## Deptor DEP domain containing MTOR-interacting protein, Rattus norvegicus [F1M8Y4]

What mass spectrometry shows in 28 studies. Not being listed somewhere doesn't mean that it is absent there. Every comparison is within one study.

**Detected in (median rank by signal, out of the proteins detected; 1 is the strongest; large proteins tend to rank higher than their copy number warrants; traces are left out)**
- submandibular gland [rank 1600 of 4700 (1 study)]
- INS-1E cells [rank 2400 of 10000 (1 study)]
- cultured neuronal cells [rank 2400 of 6300 (1 study)]
- INS-1 cells [rank 2100 of 5000 (1 study)]
- oligodendrocyte precursor cells [rank 1800 of 3400 (1 study)]
- bone marrow mesenchymal stromal cells [rank 2700 of 7300 (1 study)]
- frontal cortex [rank 2900 of 6700 (1 study)]
- liver [rank 2200 of 3500 (5 studies, 1100 to 2600)]
- NR8383 cells [rank 3000 of 6000 (1 study)]
- spinal cord [rank 3300 of 6700 (2 studies, 3000 to 3600)]
- trigeminal ganglion [rank 2800 of 4800 (1 study)]
- neurointermediate lobe of pituitary [rank 3600 of 7400 (2 studies, 3100 to 4200)]
- right ventricle [rank 3100 of 5300 (1 study)]
- right atrium [rank 3400 of 5700 (1 study)]
- kidney tubules [rank 3500 of 5900 (1 study)]
- left atrium [rank 3500 of 5600 (1 study)]
- kidney [rank 4100 of 7600 (2 studies, 4100 to 4200)]
- left ventricle [rank 3500 of 5400 (1 study)]
- heart [rank 4100 of 6700 (1 study)]
- heart primordium [rank 4500 of 7200 (1 study)]
- hippocampus [rank 5400 of 8500 (2 studies, 5100 to 5700)]

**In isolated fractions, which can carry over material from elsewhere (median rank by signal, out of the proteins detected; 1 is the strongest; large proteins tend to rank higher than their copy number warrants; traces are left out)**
- INS-1E cells, cytoplasm [rank 1300 of 6800 (1 study)]

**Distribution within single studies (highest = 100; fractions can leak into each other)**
- fractions of INS-1E cells: cytoplasm 100, whole 41, membranes 6, nucleus 5

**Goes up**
- 1 day of differentiation vs undifferentiated myoblasts [membrane-enriched fraction of rat L6 myoblast cell line differentiated into myotubes]: 1.5× (n=3)
- 3 days of differentiation vs undifferentiated myoblasts [membrane-enriched fraction of rat L6 myoblast cell line differentiated into myotubes]: 1.8× (n=3)
- 7-day myotubes vs undifferentiated myoblasts [membrane-enriched fraction of rat L6 myoblast cell line differentiated into myotubes]: 2.2× (n=3)

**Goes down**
- thapsigargin 200 nM (24 h) vs untreated [rat INS-1E insulinoma cells]: 1.4× (n=2)
- iE-DAP (24 h) vs untreated [rat alveolar macrophage NR8383 cells]: 1.6× (n=4)

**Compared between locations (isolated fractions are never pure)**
- cytoplasm vs total lysate [Rattus norvegicus INS-1E cells]: 1.9× higher (n=3)
- membrane fraction vs total lysate [Rattus norvegicus INS-1E cells]: 8.8× lower (n=3)
- nucleus vs total lysate [Rattus norvegicus INS-1E cells]: 8.2× lower (n=3)

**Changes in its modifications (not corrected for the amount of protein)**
- S244 phosphorylation (F1M8Y4): DNP vs untreated [differentiated rat L6 myotubes]: 1.8× lower (n=4)
- S244 phosphorylation (F1M8Y4): aripiprazole vs untreated [differentiated rat L6 myotubes]: 1.5× lower (n=4)
- S244 phosphorylation (F1M8Y4): hyperosmotic stress vs untreated [differentiated rat L6 myotubes]: 2.2× lower (n=3)
- S265 phosphorylation (F1M8Y4): aripiprazole vs untreated [differentiated rat L6 myotubes]: 2.3× higher (n=4)